# DG 20:3_22:5

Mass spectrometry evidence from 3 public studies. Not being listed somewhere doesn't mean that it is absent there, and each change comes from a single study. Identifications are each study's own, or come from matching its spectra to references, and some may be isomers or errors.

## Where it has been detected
liver (Mus musculus)	2 studies
liver tumor (Mus musculus)	1 study

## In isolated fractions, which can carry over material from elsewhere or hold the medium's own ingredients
SH-SY5Y cells, endolysosomes (Homo sapiens)	1 study